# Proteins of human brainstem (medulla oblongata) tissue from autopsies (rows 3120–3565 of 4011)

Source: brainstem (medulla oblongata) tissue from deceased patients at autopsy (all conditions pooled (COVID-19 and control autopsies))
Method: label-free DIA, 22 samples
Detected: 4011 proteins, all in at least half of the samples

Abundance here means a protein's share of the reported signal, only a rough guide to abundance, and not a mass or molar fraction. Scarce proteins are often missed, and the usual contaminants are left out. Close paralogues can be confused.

Symbol	Protein	Abundance (ppm)	Seen in
PBLD	Phenazine biosynthesis-like domain-containing protein	7.4	22/22
EFHD1	EF-hand domain-containing protein D1	7.4	19/22
OGFRL1	Opioid growth factor receptor-like protein 1	7.4	14/22
COQ7	NADPH-dependent 3-demethoxyubiquinone 3-hydroxylase, mitochondrial	7.4	21/22
RAD23A	UV excision repair protein RAD23 homolog A	7.4	21/22
RIGI	Antiviral innate immune response receptor RIG-I	7.4	17/22
HSPA13	Heat shock 70 kDa protein 13	7.4	21/22
SMYD3	Histone-lysine N-methyltransferase SMYD3	7.4	20/22
LMAN2L	VIP36-like protein	7.4	19/22
GPR37	Prosaposin receptor GPR37	7.4	19/22
USP10	Ubiquitin carboxyl-terminal hydrolase 10	7.4	18/22
FAM171B	Protein FAM171B	7.4	21/22
SIK3	Serine/threonine-protein kinase SIK3	7.4	18/22
MINK1	Misshapen-like kinase 1	7.3	18/22
CBL	E3 ubiquitin-protein ligase CBL	7.3	19/22
LGALS3	Galectin-3	7.3	11/22
JAGN1	Protein jagunal homolog 1	7.3	19/22
IFI16	Gamma-interferon-inducible protein 16	7.3	22/22
SDHC	Succinate dehydrogenase cytochrome b560 subunit, mitochondrial	7.3	19/22
TBRG4	FAST kinase domain-containing protein 4	7.3	18/22
CEP170	Centrosomal protein of 170 kDa	7.3	22/22
BAG6	Large proline-rich protein BAG6	7.2	22/22
ELAPOR2	Endosome/lysosome-associated apoptosis and autophagy regulator family member 2	7.2	21/22
SRGAP2	SLIT-ROBO Rho GTPase-activating protein 2	7.2	21/22
MAP2K7	Dual specificity mitogen-activated protein kinase kinase 7	7.2	21/22
PRKAB2	5'-AMP-activated protein kinase subunit beta-2	7.2	19/22
RIC8A	Chaperone Ric-8A	7.2	22/22
HDGFL2	Hepatoma-derived growth factor-related protein 2	7.2	21/22
VAMP7	Vesicle-associated membrane protein 7	7.2	22/22
SMAD2	Mothers against decapentaplegic homolog 2	7.2	17/22
PDE1A	Dual specificity calcium/calmodulin-dependent 3',5'-cyclic nucleotide phosphodiesterase 1A	7.2	19/22
G3BP2	Ras GTPase-activating protein-binding protein 2	7.1	22/22
PIGT	GPI-anchor transamidase component PIGT	7.1	22/22
PAK3	Serine/threonine-protein kinase PAK 3	7.1	22/22
POLR2C	DNA-directed RNA polymerase II subunit RPB3	7.1	20/22
SDC2	Syndecan-2	7.1	22/22
RHOT2	Mitochondrial Rho GTPase 2	7.1	19/22
HIF1AN	Hypoxia-inducible factor 1-alpha inhibitor	7.1	19/22
CCAR2	Cell cycle and apoptosis regulator protein 2	7.1	17/22
TAB1	TGF-beta-activated kinase 1 and MAP3K7-binding protein 1	7.1	17/22
LIN7C	Protein lin-7 homolog C	7.1	17/22
PRUNE1	Exopolyphosphatase PRUNE1	7	21/22
UEVLD	Ubiquitin-conjugating enzyme E2 variant 3	7	18/22
CARM1	Histone-arginine methyltransferase CARM1	7	17/22
LTF	Lactotransferrin	7	16/22
PPP1R3E	Protein phosphatase 1 regulatory subunit 3E	7	16/22
NEK9	Serine/threonine-protein kinase Nek9	7	22/22
ADCY2	Adenylate cyclase type 2	7	22/22
HSD11B1	11-beta-hydroxysteroid dehydrogenase 1	7	17/22
ITGA2	Integrin alpha-2	7	22/22
MARCHF5	E3 ubiquitin-protein ligase MARCHF5	7	22/22
LTN1	E3 ubiquitin-protein ligase listerin	7	21/22
PPP1R9B	Neurabin-2	7	22/22
LARP6	La-related protein 6	7	21/22
GRIA2	Glutamate receptor 2	7	18/22
PGS1	CDP-diacylglycerol--glycerol-3-phosphate 3-phosphatidyltransferase, mitochondrial	7	17/22
DNAJC13	DnaJ homolog subfamily C member 13	7	22/22
APBA2	Amyloid-beta A4 precursor protein-binding family A member 2	7	13/22
TNS2	Tensin-2	7	20/22
MEMO1	Protein MEMO1	6.9	20/22
SRSF6	Serine/arginine-rich splicing factor 6	6.9	15/22
EML1	Echinoderm microtubule-associated protein-like 1	6.9	21/22
RDH13	Retinol dehydrogenase 13	6.9	20/22
DOCK4	Dedicator of cytokinesis protein 4	6.9	22/22
WWOX	WW domain-containing oxidoreductase	6.9	21/22
PRKCD	Protein kinase C delta type	6.9	22/22
USE1	Vesicle transport protein USE1	6.9	19/22
HYCC2	Hyccin 2	6.9	19/22
ATRN	Attractin	6.9	22/22
CSNK2B	Casein kinase II subunit beta	6.9	22/22
BCAT2	Branched-chain-amino-acid aminotransferase, mitochondrial	6.9	19/22
TPMT	Thiopurine S-methyltransferase	6.9	20/22
ARVCF	Splicing regulator ARVCF	6.8	22/22
IPO9	Importin-9	6.8	22/22
EEFSEC	Selenocysteine-specific elongation factor	6.8	22/22
AP3S2	AP-3 complex subunit sigma-2	6.8	20/22
TOR1AIP1	Torsin-1A-interacting protein 1	6.8	22/22
HHATL	Protein-cysteine N-palmitoyltransferase HHAT-like protein	6.8	21/22
VPS26C	Vacuolar protein sorting-associated protein 26C	6.8	22/22
GAS2L1	GAS2-like protein 1	6.8	21/22
HDDC2	5'-deoxynucleotidase HDDC2	6.8	22/22
RAB30	Ras-related protein Rab-30	6.8	22/22
VPS50	Syndetin	6.7	22/22
ODR4	Protein odr-4 homolog	6.7	20/22
CPOX	Oxygen-dependent coproporphyrinogen-III oxidase, mitochondrial	6.7	18/22
MRPL19	Large ribosomal subunit protein bL19m	6.7	18/22
HECTD4	Probable E3 ubiquitin-protein ligase HECTD4	6.7	22/22
AARS2	Alanine--tRNA ligase, mitochondrial	6.7	18/22
CDK14	Cyclin-dependent kinase 14	6.7	19/22
PYCR2	Pyrroline-5-carboxylate reductase 2	6.7	22/22
CTSG	Cathepsin G	6.6	16/22
STK32C	Serine/threonine-protein kinase 32C	6.6	20/22
TAPT1	Transmembrane anterior posterior transformation protein 1 homolog	6.6	22/22
FAIM2	Protein lifeguard 2	6.6	22/22
PTK2	Focal adhesion kinase 1	6.6	17/22
PDZD8	PDZ domain-containing protein 8	6.6	19/22
MOCS2	Molybdopterin synthase catalytic subunit	6.6	16/22
RNF114	E3 ubiquitin-protein ligase RNF114	6.6	21/22
NCOA7	Nuclear receptor coactivator 7	6.6	22/22
NAA10	N-alpha-acetyltransferase 10	6.5	22/22
ITIH5	Inter-alpha-trypsin inhibitor heavy chain H5	6.5	21/22
KHSRP	Far upstream element-binding protein 2	6.5	22/22
CAPRIN1	Caprin-1	6.5	22/22
RTKN	Rhotekin	6.5	19/22
PPM1K	Protein phosphatase Mn(2+)-dependent 1K	6.5	19/22
RALGAPB	Ral GTPase-activating protein subunit beta	6.5	22/22
NEBL	Nebulette	6.5	21/22
KCND2	A-type voltage-gated potassium channel KCND2	6.5	19/22
AAMDC	Mth938 domain-containing protein	6.5	22/22
SPG7	Mitochondrial inner membrane m-AAA protease component paraplegin	6.5	20/22
GALE	UDP-glucose 4-epimerase	6.4	18/22
SLCO3A1	Solute carrier organic anion transporter family member 3A1	6.4	20/22
USP46	Ubiquitin carboxyl-terminal hydrolase 46	6.4	21/22
SQSTM1	Sequestosome-1	6.4	22/22
PPP1R12A	Protein phosphatase 1 regulatory subunit 12A	6.4	22/22
TMEM165	Putative divalent cation/proton antiporter TMEM165	6.4	21/22
FAIM	Fas apoptotic inhibitory molecule 1	6.4	16/22
DAZAP1	DAZ-associated protein 1	6.4	21/22
ZFYVE1	Zinc finger FYVE domain-containing protein 1	6.4	20/22
MADD	MAP kinase-activating death domain protein	6.4	19/22
ABCB1	ATP-dependent translocase ABCB1	6.4	19/22
VTI1B	Vesicle transport through interaction with t-SNAREs homolog 1B	6.3	14/22
PTBP2	Polypyrimidine tract-binding protein 2	6.3	21/22
MTMR6	Phosphatidylinositol-3,5-bisphosphate 3-phosphatase MTMR6	6.3	22/22
ADGRG1	Adhesion G-protein coupled receptor G1	6.3	22/22
CPEB3	Cytoplasmic polyadenylation element-binding protein 3	6.3	18/22
LAMTOR2	Ragulator complex protein LAMTOR2	6.3	22/22
ITCH	E3 ubiquitin-protein ligase Itchy homolog	6.3	21/22
SNPH	Syntaphilin	6.3	22/22
USP54	Ubiquitin carboxyl-terminal hydrolase 54	6.3	22/22
TRNT1	CCA tRNA nucleotidyltransferase 1, mitochondrial	6.2	15/22
ZZEF1	Zinc finger ZZ-type and EF-hand domain-containing protein 1	6.2	22/22
RGS20	Regulator of G-protein signaling 20	6.2	21/22
DOC2A	Double C2-like domain-containing protein alpha	6.2	19/22
TRIP6	Thyroid receptor-interacting protein 6	6.2	22/22
EARS2	Nondiscriminating glutamyl-tRNA synthetase EARS2, mitochondrial	6.2	19/22
CLIP1	CAP-Gly domain-containing linker protein 1	6.2	20/22
WDR54	WD repeat-containing protein 54	6.2	21/22
DLG3	Disks large homolog 3	6.2	18/22
DCAF7	DDB1- and CUL4-associated factor 7	6.2	19/22
TRIM36	E3 ubiquitin-protein ligase TRIM36	6.1	22/22
SRRT	Serrate RNA effector molecule homolog	6.1	20/22
MRPL37	Large ribosomal subunit protein mL37	6.1	21/22
HEXA	Beta-hexosaminidase subunit alpha	6.1	13/22
ADCY5	Adenylate cyclase type 5	6	22/22
EIF4G3	Eukaryotic translation initiation factor 4 gamma 3	6	21/22
DDR1	Epithelial discoidin domain-containing receptor 1	6	21/22
FBXL20	F-box/LRR-repeat protein 20	6	20/22
DMWD	Dystrophia myotonica WD repeat-containing protein	6	22/22
NOL3	Nucleolar protein 3	6	21/22
UBR1	E3 ubiquitin-protein ligase UBR1	6	21/22
CTSS	Cathepsin S	6	22/22
CIAPIN1	Anamorsin	6	22/22
ATPAF2	ATP synthase mitochondrial F1 complex assembly factor 2	6	19/22
GLB1	Beta-galactosidase	6	16/22
AAMP	Angio-associated migratory cell protein	6	22/22
RAB28	Ras-related protein Rab-28	6	21/22
MICAL1	[F-actin]-monooxygenase MICAL1	6	19/22
COL21A1	Collagen alpha-1(XXI) chain	6	15/22
DPM3	Dolichol-phosphate mannosyltransferase subunit 3	6	21/22
IGKV4-1	Immunoglobulin kappa variable 4-1	6	16/22
RGMA	Repulsive guidance molecule A	5.9	19/22
RMC1	Regulator of MON1-CCZ1 complex	5.9	20/22
RETREG2	Reticulophagy regulator 2	5.9	20/22
SART3	Spliceosome associated factor 3, U4/U6 recycling protein	5.9	20/22
RAE1	mRNA export factor RAE1	5.9	19/22
PPP6R2	Serine/threonine-protein phosphatase 6 regulatory subunit 2	5.9	19/22
SRC	Proto-oncogene tyrosine-protein kinase Src	5.9	11/22
SYNJ2BP	Synaptojanin-2-binding protein	5.9	12/22
AGTPBP1	Cytosolic carboxypeptidase 1	5.9	22/22
TTC9	Tetratricopeptide repeat protein 9A	5.9	21/22
NAA50	N-alpha-acetyltransferase 50	5.9	17/22
PSMD9	26S proteasome non-ATPase regulatory subunit 9	5.9	21/22
THRAP3	Thyroid hormone receptor-associated protein 3	5.9	22/22
PIK3R4	Phosphoinositide 3-kinase regulatory subunit 4	5.9	21/22
ARHGEF37	Rho guanine nucleotide exchange factor 37	5.9	22/22
PIRT	Phosphoinositide-interacting protein	5.9	17/22
IGBP1	Immunoglobulin-binding protein 1	5.8	20/22
PDE8A	High affinity cAMP-specific and IBMX-insensitive 3',5'-cyclic phosphodiesterase 8A	5.8	18/22
GHDC	GH3 domain-containing protein	5.8	22/22
SEZ6L2	Seizure 6-like protein 2	5.8	18/22
MRPL24	Large ribosomal subunit protein uL24m	5.8	22/22
PPP1R21	Protein phosphatase 1 regulatory subunit 21	5.8	21/22
COPS7B	COP9 signalosome complex subunit 7b	5.8	19/22
GORASP2	Golgi reassembly-stacking protein 2	5.8	22/22
SYTL4	Synaptotagmin-like protein 4	5.8	18/22
PLD1	Phospholipase D1	5.8	20/22
TRAPPC6B	Trafficking protein particle complex subunit 6B	5.8	19/22
AKT3	RAC-gamma serine/threonine-protein kinase	5.8	20/22
H6PD	GDH/6PGL endoplasmic bifunctional protein	5.8	22/22
STMN3	Stathmin-3	5.8	20/22
ADAR	Double-stranded RNA-specific adenosine deaminase	5.7	21/22
APOH	Beta-2-glycoprotein 1	5.7	15/22
GEMIN5	Gem-associated protein 5	5.7	20/22
FKBP15	FK506-binding protein 15	5.7	22/22
MAGT1	Dolichyl-diphosphooligosaccharide--protein glycosyltransferase subunit MAGT1	5.7	20/22
XPO4	Exportin-4	5.7	21/22
HLCS	Biotin--protein ligase	5.7	20/22
CDH13	Cadherin-13	5.7	22/22
AMT	Aminomethyltransferase, mitochondrial	5.7	22/22
USP24	Ubiquitin carboxyl-terminal hydrolase 24	5.7	22/22
PARVB/PARVA	Beta-parvin	5.6	18/22
OPHN1	Oligophrenin-1	5.6	16/22
MAST1	Microtubule-associated serine/threonine-protein kinase 1	5.6	22/22
STAU2	Double-stranded RNA-binding protein Staufen homolog 2	5.6	13/22
DAP3	Small ribosomal subunit protein mS29	5.6	18/22
MRPL18	Large ribosomal subunit protein uL18m	5.6	21/22
CCDC124	Coiled-coil domain-containing protein 124	5.6	13/22
MRPS27	Small ribosomal subunit protein mS27	5.6	21/22
NAT8L	N-acetylaspartate synthetase	5.6	22/22
OGFR	Opioid growth factor receptor	5.6	22/22
ALG2	Alpha-1,3/1,6-mannosyltransferase ALG2	5.6	17/22
ARL15	ADP-ribosylation factor-like protein 15	5.6	17/22
PICK1	PRKCA-binding protein	5.6	15/22
PHYKPL	5-phosphohydroxy-L-lysine phospho-lyase	5.6	19/22
SMC1A	Structural maintenance of chromosomes protein 1A	5.6	22/22
PTEN	Phosphatidylinositol 3,4,5-trisphosphate 3-phosphatase and dual-specificity protein phosphatase PTEN	5.5	20/22
NMD3	60S ribosomal export protein NMD3	5.5	21/22
RNMT	mRNA cap guanine-N(7) methyltransferase	5.5	20/22
GGT7	Glutathione hydrolase 7	5.5	21/22
TMEM132A	Transmembrane protein 132A	5.5	21/22
NDUFAF6	NADH dehydrogenase (ubiquinone) complex I, assembly factor 6	5.5	20/22
CLCN6	H(+)/Cl(-) exchange transporter 6	5.5	22/22
FCGBP	IgGFc-binding protein	5.5	21/22
IFT25	Intraflagellar transport protein 25 homolog	5.5	18/22
KIAA1217	Sickle tail protein homolog	5.5	20/22
TIMMDC1	Complex I assembly factor TIMMDC1, mitochondrial	5.5	22/22
OSBPL9	Oxysterol-binding protein-related protein 9	5.5	22/22
UBXN4	UBX domain-containing protein 4	5.5	14/22
CRELD1	Protein disulfide isomerase CRELD1	5.4	21/22
GCN1	Stalled ribosome sensor GCN1	5.4	18/22
ITGA1	Integrin alpha-1	5.4	22/22
NRXN1	Neurexin-1	5.4	22/22
PI4K2A	Phosphatidylinositol 4-kinase type 2-alpha	5.4	21/22
CEP170B	Centrosomal protein of 170 kDa protein B	5.4	21/22
ITFG1	T-cell immunomodulatory protein	5.4	22/22
TTR	Transthyretin	5.4	11/22
SEC24B	Protein transport protein Sec24B	5.3	12/22
PPTC7	Protein phosphatase PTC7 homolog	5.3	18/22
SF3B1	Splicing factor 3B subunit 1	5.3	20/22
WASHC2A/WASHC2C	WASH complex subunit 2A	5.3	19/22
CCAR1	Cell division cycle and apoptosis regulator protein 1	5.3	22/22
PAXX	Protein PAXX	5.3	17/22
NTMT1	N-terminal Xaa-Pro-Lys N-methyltransferase 1	5.3	22/22
RCAN1	Calcipressin-1	5.3	12/22
HAX1	HCLS1-associated protein X-1	5.3	19/22
ADGRL1	Adhesion G protein-coupled receptor L1	5.2	21/22
CACNA1E	Voltage-dependent R-type calcium channel subunit alpha-1E	5.2	21/22
CHM	Rab proteins geranylgeranyltransferase component A 1	5.2	19/22
TUB	Tubby protein homolog	5.2	17/22
STMN4	Stathmin-4	5.2	16/22
RILPL1	RILP-like protein 1	5.2	22/22
FBLN1	Fibulin-1	5.2	20/22
DHX29	ATP-dependent RNA helicase DHX29	5.2	19/22
ASAP1	Arf-GAP with SH3 domain, ANK repeat and PH domain-containing protein 1	5.1	22/22
FAM169A	Soluble lamin-associated protein of 75 kDa	5.1	18/22
ATXN3	Ataxin-3	5.1	21/22
TCP11L1	T-complex protein 11-like protein 1	5.1	20/22
TRIM21	E3 ubiquitin-protein ligase TRIM21	5.1	16/22
SEC23B	Protein transport protein Sec23B	5.1	21/22
CYLD	Ubiquitin carboxyl-terminal hydrolase CYLD	5.1	19/22
NUMBL	Numb-like protein	5.1	15/22
OLFML3	Olfactomedin-like protein 3	5.1	12/22
VPS41	Vacuolar protein sorting-associated protein 41 homolog	5.1	18/22
TCEAL5/TCEAL6/TCEAL3	Transcription elongation factor A protein-like 5	5.1	19/22
TNPO3	Transportin-3	5	20/22
RAB32	Ras-related protein Rab-32	5	19/22
KIF13B	Kinesin-like protein KIF13B	5	17/22
GPR158	Metabotropic glycine receptor	5	21/22
ARIH1	E3 ubiquitin-protein ligase ARIH1	5	22/22
C1QTNF5	Complement C1q tumor necrosis factor-related protein 5	5	14/22
SEC63	Translocation protein SEC63 homolog	5	11/22
MLST8	Target of rapamycin complex subunit LST8	5	22/22
OSTF1	Osteoclast-stimulating factor 1	5	13/22
JOSD2	Josephin-2	5	17/22
TBC1D10B	TBC1 domain family member 10B	4.9	22/22
ARFGEF1	Brefeldin A-inhibited guanine nucleotide-exchange protein 1	4.9	22/22
SOD3	Extracellular superoxide dismutase [Cu-Zn]	4.9	22/22
SEC61A2	Protein transport protein Sec61 subunit alpha isoform 2	4.9	22/22
PLTP	Phospholipid transfer protein	4.9	15/22
DEPTOR	DEP domain-containing mTOR-interacting protein	4.9	19/22
MICAL3	[F-actin]-monooxygenase MICAL3	4.9	16/22
SMARCA2	SWI/SNF-related matrix-associated actin-dependent regulator of chromatin subfamily A member 2	4.9	16/22
MTMR9	Myotubularin-related protein 9	4.9	20/22
STX16	Syntaxin-16	4.9	16/22
OAS2	2'-5'-oligoadenylate synthase 2	4.9	14/22
HECTD1	E3 ubiquitin-protein ligase HECTD1	4.9	20/22
SNRPA1	U2 small nuclear ribonucleoprotein A'	4.9	18/22
ALDOB	Fructose-bisphosphate aldolase B	4.8	15/22
PDE1B	Dual specificity calcium/calmodulin-dependent 3',5'-cyclic nucleotide phosphodiesterase 1B	4.8	18/22
CBX5	Chromobox protein homolog 5	4.8	20/22
INSR	Insulin receptor	4.8	22/22
RND2	Rho-related GTP-binding protein RhoN	4.8	21/22
FXR2	RNA-binding protein FXR2	4.8	22/22
RIMKLA	N-acetylaspartylglutamate synthase A	4.8	17/22
TPR	Nucleoprotein TPR	4.8	21/22
UBE2H	Ubiquitin-conjugating enzyme E2 H	4.7	15/22
LANCL3	LanC-like protein 3	4.7	12/22
BMERB1	bMERB domain-containing protein 1	4.7	12/22
AMZ2	Archaemetzincin-2	4.7	17/22
GBA2	Non-lysosomal glucosylceramidase	4.7	22/22
MRPL45	Large ribosomal subunit protein mL45	4.7	13/22
EIF2B5	Translation initiation factor eIF2B subunit epsilon	4.7	21/22
EIF1AX	Eukaryotic translation initiation factor 1A, X-chromosomal	4.7	16/22
WDR82	WD repeat-containing protein 82	4.7	22/22
OSBPL8	Oxysterol-binding protein-related protein 8	4.7	21/22
DES	Desmin	4.7	12/22
RCAN2	Calcipressin-2	4.6	15/22
DTYMK	Thymidylate kinase	4.6	12/22
DPCD	Protein DPCD	4.6	13/22
DCTD	Deoxycytidylate deaminase	4.6	22/22
ROCK1	Rho-associated protein kinase 1	4.6	21/22
ARHGEF12	Rho guanine nucleotide exchange factor 12	4.6	20/22
PIP4P1	Type 1 phosphatidylinositol 4,5-bisphosphate 4-phosphatase	4.6	18/22
TGOLN2	Trans-Golgi network integral membrane protein 2	4.6	22/22
CCDC51	Mitochondrial potassium channel	4.6	16/22
SMIM13	Small integral membrane protein 13	4.6	22/22
MARK2	Serine/threonine-protein kinase MARK2	4.6	22/22
TPBGL	Trophoblast glycoprotein-like	4.6	17/22
CIAO3	Cytosolic iron-sulfur assembly component 3	4.6	16/22
GGACT	Gamma-glutamylaminecyclotransferase	4.5	16/22
DMXL1	DmX-like protein 1	4.5	16/22
SNRPA	U1 small nuclear ribonucleoprotein A	4.5	15/22
ZFR	Zinc finger RNA-binding protein	4.5	22/22
EIF1B/EIF1	Eukaryotic translation initiation factor 1b	4.5	13/22
APOA4	Apolipoprotein A-IV	4.5	13/22
EBP	3-beta-hydroxysteroid-Delta(8),Delta(7)-isomerase	4.5	14/22
MAP3K5	Mitogen-activated protein kinase kinase kinase 5	4.5	19/22
PALD1	Paladin	4.5	19/22
C7	Complement component C7	4.5	19/22
MFF	Mitochondrial fission factor	4.5	21/22
SYNJ2	Synaptojanin-2	4.4	15/22
CTSA	Lysosomal protective protein	4.4	21/22
CAMSAP2	Calmodulin-regulated spectrin-associated protein 2	4.4	20/22
JAK1	Tyrosine-protein kinase JAK1	4.4	21/22
ZW10	Centromere/kinetochore protein zw10 homolog	4.4	22/22
SIRT3	NAD-dependent protein deacetylase sirtuin-3, mitochondrial	4.4	21/22
PTPN6	Tyrosine-protein phosphatase non-receptor type 6	4.4	22/22
MRPS9	Small ribosomal subunit protein uS9m	4.4	22/22
ELN	Elastin	4.4	12/22
UBA2	SUMO-activating enzyme subunit 2	4.4	19/22
RANBP2	E3 SUMO-protein ligase RanBP2	4.4	22/22
UNC45A	Protein unc-45 homolog A	4.4	22/22
ULK3	Serine/threonine-protein kinase ULK3	4.4	19/22
RER1	Protein RER1	4.4	20/22
STAM2	Signal transducing adapter molecule 2	4.3	19/22
ARHGAP21	Rho GTPase-activating protein 21	4.3	22/22
SCFD2	Sec1 family domain-containing protein 2	4.3	16/22
DUSP23	Dual specificity protein phosphatase 23	4.3	15/22
SPRYD7	SPRY domain-containing protein 7	4.3	22/22
ARFIP2	Arfaptin-2	4.3	19/22
TYRO3	Tyrosine-protein kinase receptor TYRO3	4.3	17/22
TIA1/TIAL1	Cytotoxic granule associated RNA binding protein TIA1	4.3	13/22
LZIC	Protein LZIC	4.3	14/22
KATNB1	Katanin p80 WD40 repeat-containing subunit B1	4.3	21/22
RAB11FIP5	Rab11 family-interacting protein 5	4.3	22/22
GOLPH3	Golgi phosphoprotein 3	4.3	18/22
UBR3	E3 ubiquitin-protein ligase UBR3	4.3	15/22
STX6	Syntaxin-6	4.3	21/22
KLC4	Kinesin light chain 4	4.3	22/22
ABLIM3	Actin-binding LIM protein 3	4.2	20/22
PGM5	Phosphoglucomutase-like protein 5	4.2	12/22
TOMM40L	Mitochondrial import receptor subunit TOM40B	4.2	11/22
VWA1	von Willebrand factor A domain-containing protein 1	4.2	17/22
MOCS3	Adenylyltransferase and sulfurtransferase MOCS3	4.2	19/22
NCKAP1L	Nck-associated protein 1-like	4.2	22/22
ALPL	Alkaline phosphatase, tissue-nonspecific isozyme	4.2	18/22
CNN1	Calponin-1	4.2	12/22
CRYGD	Gamma-crystallin D	4.2	21/22
SPTA1	Spectrin alpha chain, erythrocytic 1	4.2	20/22
CDC42BPA	Serine/threonine-protein kinase MRCK alpha	4.2	20/22
EVI5L	EVI5-like protein	4.1	19/22
IPO13	Importin-13	4.1	22/22
HCFC1	Host cell factor 1	4.1	20/22
SLC39A12	Zinc transporter ZIP12	4.1	19/22
TRAF3	TNF receptor-associated factor 3	4.1	20/22
LYZ	Lysozyme C	4.1	14/22
PDE4B	3',5'-cyclic-AMP phosphodiesterase 4B	4.1	22/22
C19orf12	Protein C19orf12	4.1	13/22
DNER	Delta and Notch-like epidermal growth factor-related receptor	4.1	19/22
CYP4F11	Cytochrome P450 4F11	4.1	13/22
NDEL1	Nuclear distribution protein nudE-like 1	4.1	17/22
SUSD2	Sushi domain-containing protein 2	4	13/22
RELCH	RAB11-binding protein RELCH	4	16/22
PAPSS1	Bifunctional 3'-phosphoadenosine 5'-phosphosulfate synthase 1	4	15/22
NOS1	Nitric oxide synthase 1	4	14/22
ZER1	Protein zer-1 homolog	4	22/22
THSD7A	Thrombospondin type-1 domain-containing protein 7A	4	18/22
C5	Complement C5	4	11/22
ACAP2	Arf-GAP with coiled-coil, ANK repeat and PH domain-containing protein 2	4	21/22
ARAP1	Arf-GAP with Rho-GAP domain, ANK repeat and PH domain-containing protein 1	4	14/22
APLNR	Apelin receptor	4	18/22
GET1	Guided entry of tail-anchored proteins factor 1	4	15/22
TAOK1	Serine/threonine-protein kinase TAO1	4	21/22
KPNA4	Importin subunit alpha-3	3.9	22/22
ECSIT	Evolutionarily conserved signaling intermediate in Toll pathway, mitochondrial	3.9	19/22
EGLN1	Egl nine homolog 1	3.9	19/22
ATE1	Arginyl-tRNA--protein transferase 1	3.9	19/22
TRPV2	Transient receptor potential cation channel subfamily V member 2	3.9	22/22
PTPRN2	Receptor-type tyrosine-protein phosphatase N2	3.9	16/22
PFDN4	Prefoldin subunit 4	3.9	12/22
GJC2	Gap junction gamma-2 protein	3.9	21/22
SLC35F6	Solute carrier family 35 member F6	3.9	22/22
NARS2	Asparaginyl-tRNA synthetase	3.9	13/22
RALGAPA1	Ral GTPase-activating protein subunit alpha-1	3.8	20/22
LPGAT1	Acyl-CoA:lysophosphatidylglycerol acyltransferase 1	3.8	16/22
TNXB	Tenascin-X	3.8	16/22
GIMAP1	GTPase IMAP family member 1	3.8	17/22
NRGN	Neurogranin	3.8	20/22
ABCA3	Phospholipid-transporting ATPase ABCA3	3.8	21/22
SPARCL1	SPARC-like protein 1	3.8	22/22
SF3A3	Splicing factor 3A subunit 3	3.8	17/22
ADPGK	ADP-dependent glucokinase	3.8	22/22
SCYL2	SCY1-like protein 2	3.8	17/22
C9	Complement component C9	3.8	17/22
TRAPPC8	Trafficking protein particle complex subunit 8	3.8	21/22
ALG9	Alpha-1,2-mannosyltransferase ALG9	3.8	22/22
NKIRAS1	NF-kappa-B inhibitor-interacting Ras-like protein 1	3.8	17/22
ABCB9	ABC-type oligopeptide transporter ABCB9	3.8	12/22
PPP6R3	Serine/threonine-protein phosphatase 6 regulatory subunit 3	3.8	17/22
CLDN5	Claudin-5	3.8	16/22
FGD4	FYVE, RhoGEF and PH domain-containing protein 4	3.7	19/22
PALS1	Protein PALS1	3.7	17/22
PRKAG2	5'-AMP-activated protein kinase subunit gamma-2	3.7	13/22
CCDC90B	Coiled-coil domain-containing protein 90B, mitochondrial	3.7	18/22
LUC7L3	Luc7-like protein 3	3.7	22/22
CRPPA	D-ribitol-5-phosphate cytidylyltransferase	3.7	16/22
UGDH	UDP-glucose 6-dehydrogenase	3.7	11/22
C2CD2	C2 domain-containing protein 2	3.7	13/22
FPGT	Fucose-1-phosphate guanylyltransferase	3.7	16/22
KGD4	Alpha-ketoglutarate dehydrogenase component 4	3.6	19/22
LRATD2	Protein LRATD2	3.6	18/22
TATDN1	Deoxyribonuclease TATDN1	3.6	13/22
USP12	Ubiquitin carboxyl-terminal hydrolase 12	3.6	21/22
ADAM9	Disintegrin and metalloproteinase domain-containing protein 9	3.6	22/22
TMCC3	Transmembrane and coiled-coil domain protein 3	3.6	18/22
DPY19L3	Protein C-mannosyl-transferase DPY19L3	3.6	22/22
RASA3	Ras GTPase-activating protein 3	3.6	17/22
PLCB3	1-phosphatidylinositol 4,5-bisphosphate phosphodiesterase beta-3	3.6	11/22
OAS3	2'-5'-oligoadenylate synthase 3	3.6	12/22
STIM1	Stromal interaction molecule 1	3.6	22/22
FAM131B	Protein FAM131B	3.6	22/22
HEATR5B	HEAT repeat-containing protein 5B	3.6	22/22
AKT1	RAC-alpha serine/threonine-protein kinase	3.6	20/22
GOPC	Golgi-associated PDZ and coiled-coil motif-containing protein	3.6	14/22
PPFIA2/PPFIA4	Liprin-alpha-2	3.5	18/22